DAZ-associated protein 1 (I79_009232) in Cricetulus griseus

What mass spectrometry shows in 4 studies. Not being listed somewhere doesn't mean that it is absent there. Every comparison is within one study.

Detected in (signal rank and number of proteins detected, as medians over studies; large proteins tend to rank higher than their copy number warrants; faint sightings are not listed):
  CHO-K1GS cells [#770 of 4700 (1 study)]
  CHO-K1 cells [#1200 of 4400 (3 studies, 1100 to 1700)]

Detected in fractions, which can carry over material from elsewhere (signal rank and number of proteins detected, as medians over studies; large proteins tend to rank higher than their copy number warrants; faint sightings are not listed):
  CHO cells, subcellular fractions pooled [#1100 of 4600 (1 study)]